== PLOD2 Procollagen-lysine,2-oxoglutarate 5-dioxygenase 2 in Macaca mulatta ==

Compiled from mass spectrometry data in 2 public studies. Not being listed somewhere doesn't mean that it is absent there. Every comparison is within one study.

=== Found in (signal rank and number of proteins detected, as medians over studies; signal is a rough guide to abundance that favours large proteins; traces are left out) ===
seminal plasma — rank 520 of 1600 (1 study)

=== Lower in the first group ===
albumin-depleted amniotic fluid from pregnant rhesus macaques | gestation day 110 vs day 85 | 2.4x (n=7)
albumin-depleted amniotic fluid from pregnant rhesus macaques | gestation day 135 vs day 85 | 2.4x (n=7)